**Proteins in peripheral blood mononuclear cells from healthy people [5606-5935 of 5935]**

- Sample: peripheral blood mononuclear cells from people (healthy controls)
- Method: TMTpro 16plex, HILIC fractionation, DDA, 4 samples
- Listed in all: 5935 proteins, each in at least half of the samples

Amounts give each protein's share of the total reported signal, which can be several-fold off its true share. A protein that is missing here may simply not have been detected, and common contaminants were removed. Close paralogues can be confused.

| Symbol | Protein name | Share (ppm) |
| --- | --- | --- |
| DDX3Y | ATP-dependent RNA helicase DDX3Y | 5.7 |
| R3HCC1L | Coiled-coil domain-containing protein R3HCC1L | 5.7 |
| MTMR14 | Phosphatidylinositol-3,5-bisphosphate 3-phosphatase MTMR14 | 5.7 |
| MMGT1 | ER membrane protein complex subunit 5 | 5.7 |
| TUT1 | Speckle targeted PIP5K1A-regulated poly(A) polymerase | 5.7 |
| SLC25A36/SLC25A33 | Solute carrier family 25 member 36 | 5.7 |
| TMEM87B | Transmembrane protein 87B | 5.7 |
| CRIPT | Cysteine-rich PDZ-binding protein | 5.7 |
| AK4 | Adenylate kinase 4, mitochondrial | 5.7 |
| KGD4 | Alpha-ketoglutarate dehydrogenase component 4 | 5.7 |
| POLR3D | DNA-directed RNA polymerase III subunit RPC4 | 5.7 |
| AGMAT | Guanidino acid hydrolase, mitochondrial | 5.7 |
| YIF1A | Protein YIF1A | 5.6 |
| ADISSP | Adipose-secreted signaling protein | 5.6 |
| FOCAD | Focadhesin | 5.6 |
| TPSAB1/TPSB2 | Tryptase alpha/beta-1 | 5.6 |
| GOLT1B | Vesicle transport protein GOT1B | 5.6 |
| EBP | 3-beta-hydroxysteroid-Delta(8),Delta(7)-isomerase | 5.6 |
| CDIPT | CDP-diacylglycerol--inositol 3-phosphatidyltransferase | 5.6 |
| MIEF1 | Mitochondrial dynamics protein MIEF1 | 5.6 |
| OGFOD1 | Prolyl 3-hydroxylase OGFOD1 | 5.6 |
| EEIG1 | Early estrogen-induced gene 1 protein | 5.5 |
| ARG1 | Arginase-1 | 5.5 |
| SULF2 | Extracellular sulfatase Sulf-2 | 5.5 |
| PCMTD1 | Protein-L-isoaspartate O-methyltransferase domain-containing protein 1 | 5.5 |
| AAR2 | Protein AAR2 homolog | 5.5 |
| PAX5 | Paired box protein Pax-5 | 5.5 |
| MLLT6 | Protein AF-17 | 5.5 |
| PCED1B | PC-esterase domain-containing protein 1B | 5.5 |
| ANAPC2 | Anaphase-promoting complex subunit 2 | 5.5 |
| COL1A2 | Collagen alpha-2(I) chain | 5.4 |
| TRIM11 | E3 ubiquitin-protein ligase TRIM11 | 5.4 |
| RB1CC1 | RB1-inducible coiled-coil protein 1 | 5.4 |
| EXTL3 | Exostosin-like 3 | 5.4 |
| ZFHX3 | Zinc finger homeobox protein 3 | 5.4 |
| RCL1 | RNA 3'-terminal phosphate cyclase-like protein | 5.3 |
| LDB1 | LIM domain-binding protein 1 | 5.3 |
| RCAN3 | Calcipressin-3 | 5.3 |
| ARFRP1 | ADP-ribosylation factor-related protein 1 | 5.3 |
| TSC22D2 | TSC22 domain family protein 2 | 5.3 |
| CLEC11A | C-type lectin domain family 11 member A | 5.3 |
| RPP38 | Ribonuclease P protein subunit p38 | 5.3 |
| ST3GAL1 | CMP-N-acetylneuraminate-beta-galactosamide-alpha-2,3-sialyltransferase 1 | 5.3 |
| C1orf50 | Uncharacterized protein C1orf50 | 5.3 |
| NEMP2 | Nuclear envelope integral membrane protein 2 | 5.2 |
| QPCT | Glutaminyl-peptide cyclotransferase | 5.2 |
| SPECC1L | Cytospin-A | 5.2 |
| SLC30A1 | Proton-coupled zinc antiporter SLC30A1 | 5.2 |
| PRKD3 | Serine/threonine-protein kinase D3 | 5.2 |
| TSEN54 | tRNA-splicing endonuclease subunit Sen54 | 5.2 |
| POLM | DNA-directed DNA/RNA polymerase mu | 5.2 |
| ME1 | NADP-dependent malic enzyme | 5.2 |
| DDX28 | Probable ATP-dependent RNA helicase DDX28 | 5.1 |
| SIRT7 | NAD-dependent protein deacetylase sirtuin-7 | 5.1 |
| NCOA1 | Nuclear receptor coactivator 1 | 5.1 |
| CLEC12A | C-type lectin domain family 12 member A | 5.1 |
| FRY | Protein furry homolog | 5.1 |
| NUP42 | Nucleoporin NUP42 | 5.1 |
| GAS2L1 | GAS2-like protein 1 | 5.1 |
| LIN7C | Protein lin-7 homolog C | 5 |
| ABTB3 | Ankyrin repeat- and BTB/POZ domain-containing protein 3 | 5 |
| COL5A1 | Collagen alpha-1(V) chain | 5 |
| CASP2 | Caspase-2 | 5 |
| UPRT | Uracil phosphoribosyltransferase homolog | 5 |
| DGKQ | Diacylglycerol kinase theta | 5 |
| STIM2 | Stromal interaction molecule 2 | 5 |
| C1S/MASP1 | Complement C1s subcomponent | 5 |
| XPNPEP3 | Xaa-Pro aminopeptidase 3 | 5 |
| GPN1 | GPN-loop GTPase 1 | 5 |
| PYCR3 | Pyrroline-5-carboxylate reductase 3 | 5 |
| DDHD1 | Phospholipase DDHD1 | 5 |
| ERG28 | Ergosterol biosynthetic protein 28 homolog | 5 |
| POLR3C | DNA-directed RNA polymerase III subunit RPC3 | 4.9 |
| RNF25 | E3 ubiquitin-protein ligase RNF25 | 4.9 |
| KANSL2 | KAT8 regulatory NSL complex subunit 2 | 4.9 |
| KEAP1 | Kelch-like ECH-associated protein 1 | 4.9 |
| CRACD | Capping protein-inhibiting regulator of actin dynamics | 4.8 |
| CAMSAP1 | Calmodulin-regulated spectrin-associated protein 1 | 4.8 |
| SS18 | Protein SSXT | 4.8 |
| MSL1 | Male-specific lethal 1 homolog | 4.8 |
| SLC17A5 | Sialin | 4.8 |
| PLD1 | Phospholipase D1 | 4.8 |
| NPAT | Protein NPAT | 4.7 |
| ANKRD54 | Ankyrin repeat domain-containing protein 54 | 4.7 |
| POP7 | Ribonuclease P protein subunit p20 | 4.7 |
| ADARB1 | Double-stranded RNA-specific editase 1 | 4.7 |
| FLCN | Folliculin | 4.7 |
| TRIM32 | E3 ubiquitin-protein ligase TRIM32 | 4.7 |
| MTHFSD | Methenyltetrahydrofolate synthase domain-containing protein | 4.7 |
| DNAH1 | Dynein axonemal heavy chain 1 | 4.6 |
| UBXN2B | UBX domain-containing protein 2B | 4.6 |
| KNOP1 | Lysine-rich nucleolar protein 1 | 4.6 |
| SMG9 | Nonsense-mediated mRNA decay factor SMG9 | 4.5 |
| FKBPL | FK506-binding protein-like | 4.5 |
| ARL11 | ADP-ribosylation factor-like protein 11 | 4.5 |
| OSGEPL1 | tRNA N6-adenosine threonylcarbamoyltransferase, mitochondrial | 4.5 |
| ALG13 | UDP-N-acetylglucosamine transferase subunit ALG13 | 4.5 |
| MRPS33 | Small ribosomal subunit protein mS33 | 4.5 |
| RAB3C | Ras-related protein Rab-3C | 4.5 |
| LLGL1 | Lethal(2) giant larvae protein homolog 1 | 4.5 |
| SETD1B | Histone-lysine N-methyltransferase SETD1B | 4.5 |
| GNB1L | Guanine nucleotide-binding protein subunit beta-like protein 1 | 4.5 |
| GIPC3 | PDZ domain-containing protein GIPC3 | 4.5 |
| AP4E1 | AP-4 complex subunit epsilon-1 | 4.5 |
| SCYL3 | Protein-associating with the carboxyl-terminal domain of ezrin | 4.4 |
| STYX | Serine/threonine/tyrosine-interacting protein | 4.4 |
| RAPGEF2 | Rap guanine nucleotide exchange factor 2 | 4.4 |
| DEPDC5 | GATOR1 complex protein DEPDC5 | 4.4 |
| ETV3/ERFL/ETV3L/… | ETS translocation variant 3 | 4.4 |
| PRKAR1B | cAMP-dependent protein kinase type I-beta regulatory subunit | 4.4 |
| CMTM7 | CKLF-like MARVEL transmembrane domain-containing protein 7 | 4.4 |
| TRMT13 | tRNA:m(4)X modification enzyme TRM13 homolog | 4.4 |
| SIPA1L3 | Signal-induced proliferation-associated 1-like protein 3 | 4.4 |
| HDAC5 | Histone deacetylase 5 | 4.3 |
| PJA2 | E3 ubiquitin-protein ligase Praja-2 | 4.3 |
| CRTC1 | CREB-regulated transcription coactivator 1 | 4.3 |
| SPATA13 | Spermatogenesis-associated protein 13 | 4.3 |
| POC5 | Centrosomal protein POC5 | 4.3 |
| TMEM9B | Transmembrane protein 9B | 4.3 |
| MDP1 | Magnesium-dependent phosphatase 1 | 4.3 |
| SLX9 | Ribosome biogenesis protein SLX9 homolog | 4.3 |
| A1BG | Alpha-1B-glycoprotein | 4.2 |
| EARS2 | Nondiscriminating glutamyl-tRNA synthetase EARS2, mitochondrial | 4.2 |
| UBL7 | Ubiquitin-like protein 7 | 4.2 |
| ALG8 | Probable dolichyl pyrophosphate Glc1Man9GlcNAc2 alpha-1,3-glucosyltransferase | 4.2 |
| IVNS1ABP | Influenza virus NS1A-binding protein | 4.2 |
| CYP2S1 | Cytochrome P450 2S1 | 4.2 |
| RNF126 | E3 ubiquitin-protein ligase RNF126 | 4.2 |
| POGK | Pogo transposable element with KRAB domain | 4.2 |
| FAHD1 | Oxaloacetate tautomerase FAHD1, mitochondrial | 4.2 |
| TRMT61B | tRNA (adenine(58)-N(1))-methyltransferase, mitochondrial | 4.1 |
| OGN | Mimecan | 4.1 |
| RGL2 | Ral guanine nucleotide dissociation stimulator-like 2 | 4.1 |
| ATP9B | Probable phospholipid-transporting ATPase IIB | 4.1 |
| DNAAF5 | Dynein axonemal assembly factor 5 | 4.1 |
| UACA | Uveal autoantigen with coiled-coil domains and ankyrin repeats | 4.1 |
| GATM | Glycine amidinotransferase, mitochondrial | 4 |
| DHX35 | Probable ATP-dependent RNA helicase DHX35 | 4 |
| PLXND1 | Plexin-D1 | 4 |
| MRM3 | rRNA methyltransferase 3, mitochondrial | 4 |
| MAN2A2 | Alpha-mannosidase 2x | 4 |
| PPP1R14B | Protein phosphatase 1 regulatory subunit 14B | 4 |
| ATP5MJ | ATP synthase F(0) complex subunit j, mitochondrial | 3.9 |
| SMG5 | Nonsense-mediated mRNA decay factor SMG5 | 3.9 |
| COA1 | Cytochrome c oxidase assembly factor 1 homolog | 3.9 |
| POLR3H | DNA-directed RNA polymerase III subunit RPC8 | 3.9 |
| BTBD1 | BTB/POZ domain-containing protein 1 | 3.9 |
| GIPC1 | PDZ domain-containing protein GIPC1 | 3.9 |
| PAXIP1 | PAX-interacting protein 1 | 3.9 |
| TBC1D7 | TBC1 domain family member 7 | 3.9 |
| FAT3 | Protocadherin Fat 3 | 3.9 |
| DPH2 | 2-(3-amino-3-carboxypropyl)histidine synthase subunit 2 | 3.9 |
| IPO13 | Importin-13 | 3.9 |
| TAB2 | TGF-beta-activated kinase 1 and MAP3K7-binding protein 2 | 3.8 |
| CEP192 | Centrosomal protein of 192 kDa | 3.8 |
| ERCC1 | DNA excision repair protein ERCC-1 | 3.8 |
| ACTR5 | Actin-related protein 5 | 3.8 |
| AOC3/AOC2 | Amine oxidase [copper-containing] 3 | 3.8 |
| ANK3 | Ankyrin-3 | 3.8 |
| AP1AR | AP-1 complex-associated regulatory protein | 3.8 |
| ACTBL2 | Beta-actin-like protein 2 | 3.7 |
| GLE1 | mRNA export factor GLE1 | 3.7 |
| CD86 | T-lymphocyte activation antigen CD86 | 3.7 |
| RCCD1 | RCC1 domain-containing protein 1 | 3.7 |
| RUNX2 | Runt-related transcription factor 2 | 3.7 |
| CFH | Complement factor H | 3.7 |
| RASSF4 | Ras association domain-containing protein 4 | 3.6 |
| RC3H1 | Roquin-1 | 3.6 |
| PIK3CA | Phosphatidylinositol 4,5-bisphosphate 3-kinase catalytic subunit alpha isoform | 3.6 |
| PPM1L | Protein phosphatase 1L | 3.6 |
| ATP6V0C | V-type proton ATPase 16 kDa proteolipid subunit c | 3.6 |
| KAT2A/KAT2B | Histone acetyltransferase KAT2A | 3.6 |
| RCN3 | Reticulocalbin-3 | 3.6 |
| USP36 | Ubiquitin carboxyl-terminal hydrolase 36 | 3.5 |
| Mgu | Uroporphyrinogen-III synthase | 3.5 |
| SLC9A1 | Sodium/hydrogen exchanger 1 | 3.5 |
| SARG | Specifically androgen-regulated gene protein | 3.5 |
| DUS2 | tRNA-dihydrouridine(20) synthase [NAD(P)+]-like | 3.5 |
| L3MBTL2/MBTD1 | Lethal(3)malignant brain tumor-like protein 2 | 3.5 |
| USE1 | Vesicle transport protein USE1 | 3.5 |
| PIAS1 | E3 SUMO-protein ligase PIAS1 | 3.5 |
| RPP25 | Ribonuclease P protein subunit p25 | 3.5 |
| CPNE8/CPNE9/CPNE5 | Copine-8 | 3.5 |
| CPSF4 | Cleavage and polyadenylation specificity factor subunit 4 | 3.5 |
| RPL30 | Large ribosomal subunit protein eL30 | 3.5 |
| SH3BGRL2 | SH3 domain-binding glutamic acid-rich-like protein 2 | 3.4 |
| FNBP1L | Formin-binding protein 1-like | 3.4 |
| SZT2 | KICSTOR complex protein SZT2 | 3.4 |
| LCOR | Ligand-dependent corepressor | 3.4 |
| ZNF8 | Zinc finger protein 8 | 3.4 |
| HERC1 | Probable E3 ubiquitin-protein ligase HERC1 | 3.4 |
| KCNH8 | Voltage-gated delayed rectifier potassium channel KCNH8 | 3.4 |
| PGLYRP1 | Peptidoglycan recognition protein 1 | 3.3 |
| SELENOK | Selenoprotein K | 3.3 |
| D2HGDH | D-2-hydroxyglutarate dehydrogenase, mitochondrial | 3.3 |
| GID8 | Glucose-induced degradation protein 8 homolog | 3.3 |
| SNRNP48 | U11/U12 small nuclear ribonucleoprotein 48 kDa protein | 3.3 |
| MARS2 | Methionine--tRNA ligase, mitochondrial | 3.3 |
| NOTCH1/NOTCH2 | Neurogenic locus notch homolog protein 1 | 3.3 |
| TSR2 | Pre-rRNA-processing protein TSR2 homolog | 3.2 |
| CSF2RA | Granulocyte-macrophage colony-stimulating factor receptor subunit alpha | 3.2 |
| ZFPL1 | Zinc finger protein-like 1 | 3.2 |
| LAMTOR4 | Ragulator complex protein LAMTOR4 | 3.2 |
| SRF | Serum response factor | 3.2 |
| LIMK2 | LIM domain kinase 2 | 3.2 |
| PACS2 | Phosphofurin acidic cluster sorting protein 2 | 3.2 |
| HAUS6 | HAUS augmin-like complex subunit 6 | 3.1 |
| HLCS | Biotin--protein ligase | 3.1 |
| TMEM102 | Transmembrane protein 102 | 3.1 |
| DNAH5 | Dynein axonemal heavy chain 5 | 3.1 |
| TCF3 | Transcription factor E2-alpha | 3.1 |
| RREB1 | Ras-responsive element-binding protein 1 | 3.1 |
| ASTE1 | Single-strand DNA endonuclease ASTE1 | 3.1 |
| THEM4 | Acyl-coenzyme A thioesterase THEM4 | 3 |
| PIGU | GPI-anchor transamidase component PIGU | 3 |
| RHOC | Rho-related GTP-binding protein RhoC | 3 |
| PGK2 | Phosphoglycerate kinase 2 | 3 |
| PRIM2 | DNA primase large subunit | 3 |
| POMK | Protein O-mannose kinase | 3 |
| ZC3H12D | Probable ribonuclease ZC3H12D | 2.9 |
| SLC4A7 | Sodium bicarbonate cotransporter 3 | 2.9 |
| GHITM | Growth hormone-inducible transmembrane protein | 2.9 |
| UBL4A | Ubiquitin-like protein 4A | 2.9 |
| POLA1 | DNA polymerase alpha catalytic subunit | 2.8 |
| CCDC92 | Coiled-coil domain-containing protein 92 | 2.8 |
| TTC39B | Tetratricopeptide repeat protein 39B | 2.8 |
| VPS54 | Vacuolar protein sorting-associated protein 54 | 2.8 |
| SYTL2 | Synaptotagmin-like protein 2 | 2.8 |
| FRMD4B | FERM domain-containing protein 4B | 2.8 |
| KSR1 | Kinase suppressor of Ras 1 | 2.8 |
| SH3TC1 | SH3 domain and tetratricopeptide repeat-containing protein 1 | 2.7 |
| VPS72 | Vacuolar protein sorting-associated protein 72 homolog | 2.7 |
| ERO1B | ERO1-like protein beta | 2.7 |
| EHBP1 | EH domain-binding protein 1 | 2.7 |
| EMSY | BRCA2-interacting transcriptional repressor EMSY | 2.7 |
| PLCD1 | 1-phosphatidylinositol 4,5-bisphosphate phosphodiesterase delta-1 | 2.7 |
| TUBB2A/TUBB2B | Tubulin beta-2A chain | 2.6 |
| PKNOX1/PKNOX2 | Homeobox protein PKNOX1 | 2.6 |
| LSR | Lipolysis-stimulated lipoprotein receptor | 2.6 |
| JMJD6 | Bifunctional arginine demethylase and lysyl-hydroxylase JMJD6 | 2.6 |
| MILR1 | Allergin-1 | 2.6 |
| KLF16 | Krueppel-like factor 16 | 2.6 |
| RANGRF | Ran guanine nucleotide release factor | 2.6 |
| CLIC2 | Chloride intracellular channel protein 2 | 2.6 |
| VTN | Vitronectin | 2.5 |
| ANGPT1 | Angiopoietin-1 | 2.5 |
| TTF1 | Transcription termination factor 1 | 2.5 |
| PRDM10 | PR domain zinc finger protein 10 | 2.5 |
| JMJD7/PLA2G4B | Bifunctional peptidase and (3S)-lysyl hydroxylase JMJD7 | 2.4 |
| PEX1 | Peroxisomal ATPase PEX1 | 2.4 |
| AGO4 | Protein argonaute-4 | 2.4 |
| PDZD8 | PDZ domain-containing protein 8 | 2.4 |
| SIRT6 | NAD-dependent protein deacylase sirtuin-6 | 2.4 |
| SH3YL1 | SH3 domain-containing YSC84-like protein 1 | 2.4 |
| FAM118A | Protein FAM118A | 2.4 |
| TAGLN | Transgelin | 2.3 |
| ESS2 | Splicing factor ESS-2 homolog | 2.3 |
| ZKSCAN8 | Zinc finger protein with KRAB and SCAN domains 8 | 2.3 |
| CCDC138 | Coiled-coil domain-containing protein 138 | 2.3 |
| IL2RB | Interleukin-2 receptor subunit beta | 2.3 |
| PPP1R11 | E3 ubiquitin-protein ligase PPP1R11 | 2.2 |
| CHEK2 | Serine/threonine-protein kinase Chk2 | 2.2 |
| YY1AP1 | YY1-associated protein 1 | 2.1 |
| SNRPB/SNRPN | Small nuclear ribonucleoprotein-associated proteins B and B' | 2.1 |
| SYNGR1 | Synaptogyrin-1 | 2.1 |
| WDFY3 | WD repeat and FYVE domain-containing protein 3 | 2 |
| ZC3H12A | Endoribonuclease ZC3H12A | 2 |
| GGT1/GGT3P | Glutathione hydrolase 1 proenzyme | 2 |
| MYEF2 | Myelin expression factor 2 | 2 |
| LILRA2 | Leukocyte immunoglobulin-like receptor subfamily A member 2 | 2 |
| TAF5L | TAF5-like RNA polymerase II p300/CBP-associated factor-associated factor 65 kDa subunit 5L | 2 |
| TTC33 | Tetratricopeptide repeat protein 33 | 2 |
| SFT2D2 | Vesicle transport protein SFT2B | 1.9 |
| COQ8B | Atypical kinase COQ8B, mitochondrial | 1.9 |
| SYVN1 | E3 ubiquitin-protein ligase synoviolin | 1.9 |
| ITSN1 | Intersectin-1 | 1.9 |
| ZNF316 | Zinc finger protein 316 | 1.9 |
| FCHO2 | F-BAR domain only protein 2 | 1.9 |
| ARHGAP5 | Rho GTPase-activating protein 5 | 1.9 |
| ECD | Protein ecdysoneless homolog | 1.8 |
| BBX | HMG box transcription factor BBX | 1.8 |
| SCLT1 | Sodium channel and clathrin linker 1 | 1.8 |
| SELENOS | Selenoprotein S | 1.8 |
| STN1 | CST complex subunit STN1 | 1.8 |
| BLTP3B | Bridge-like lipid transfer protein family member 3B | 1.8 |
| ZNF460 | Zinc finger protein 460 | 1.8 |
| CMTR2 | Cap-specific mRNA (nucleoside-2'-O-)-methyltransferase 2 | 1.7 |
| SUPT20HL2/SUPT20HL1 | Transcription factor SPT20 homolog-like 2 | 1.7 |
| WDR47 | WD repeat-containing protein 47 | 1.7 |
| TSPAN33 | Tetraspanin-33 | 1.7 |
| NCOA6 | Nuclear receptor coactivator 6 | 1.7 |
| NAB2 | NGFI-A-binding protein 2 | 1.7 |
| KLKB1 | Plasma kallikrein | 1.7 |
| SPATA20 | Spermatogenesis-associated protein 20 | 1.6 |
| COL6A3 | Collagen alpha-3(VI) chain | 1.6 |
| SSH1 | Protein phosphatase Slingshot homolog 1 | 1.6 |
| MTRF1 | Peptide chain release factor 1, mitochondrial | 1.6 |
| ACBD6 | Acyl-CoA-binding domain-containing protein 6 | 1.6 |
| EZH1 | Histone-lysine N-methyltransferase EZH1 | 1.6 |
| NTAN1 | Protein N-terminal asparagine amidohydrolase | 1.5 |
| SFXN4 | Sideroflexin-4 | 1.5 |
| APBB1 | Amyloid beta precursor protein binding family B member 1 | 1.4 |
| TASOR2 | Protein TASOR 2 | 1.4 |
| CRYM | Ketimine reductase mu-crystallin | 1.4 |
| RPL22L1 | Ribosomal protein eL22-like | 1.3 |
| GXYLT1/GXYLT2 | Glucoside xylosyltransferase 1 | 1.3 |
| RELB | Transcription factor RelB | 1.3 |
| ADD2 | Beta-adducin | 1.3 |
| SPARCL1 | SPARC-like protein 1 | 1.2 |
| ZNF106 | Zinc finger protein 106 | 1.2 |
| WDR59 | GATOR2 complex protein WDR59 | 1.2 |
| ZFYVE16 | Zinc finger FYVE domain-containing protein 16 | 1.1 |
| LOC728743 | C2H2-type domain-containing protein | 1.1 |
| KDM2B | Lysine-specific demethylase 2B | 1 |
| PPP2R5B | Serine/threonine-protein phosphatase 2A 56 kDa regulatory subunit beta isoform | 1 |
| SLC25A35 | Solute carrier family 25 member 35 | 0.89 |
| ZNF407 | Zinc finger protein 407 | 0.88 |
| RANBP6 | Ran-binding protein 6 | 0.82 |
| CAMK1 | Calcium/calmodulin-dependent protein kinase type 1 | 0.8 |
| TYW3 | tRNA wybutosine-synthesizing protein 3 homolog | 0.8 |
| ATXN1L | Ataxin-1-like | 0.78 |
| CSF1R | Macrophage colony-stimulating factor 1 receptor | 0.73 |
| MLLT3 | Protein AF-9 | 0.69 |
| MAP3K20 | Mitogen-activated protein kinase kinase kinase 20 | 0.67 |
| RRP15 | RRP15-like protein | 0.58 |
| DRAP1 | Dr1-associated corepressor | 0.56 |
| LLGL2 | LLGL scribble cell polarity complex component 2 | 0.55 |
| TSEN34 | tRNA-splicing endonuclease subunit Sen34 | 0.52 |
| STK17A | Serine/threonine-protein kinase 17A | 0.45 |
| RIOK2 | Serine/threonine-protein kinase RIO2 | 0.33 |